Zymomonas mobilis Uncharacterized protein (ZMO1458)

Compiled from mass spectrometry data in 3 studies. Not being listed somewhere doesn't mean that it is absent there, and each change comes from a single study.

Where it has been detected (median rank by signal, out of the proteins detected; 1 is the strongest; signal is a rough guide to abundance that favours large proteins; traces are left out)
* cultured cells — no. 900 of 1600 (1 study)

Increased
* Zymomonas mobilis ZM4 cells grown in minimal medium with glucose vs Zymomonas mobilis ZM4 cells grown in rich medium with glucose; minimal vs rich medium, anaerobic, growth phase: 1.9× (n=3)

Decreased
* cell pellets of Zymomonas mobilis ZM4 expressing Caulobacter crescentus glycosyl hydrolase GH3; cellobiose-adapted growth vs glucose growth: 7.8× (n=3)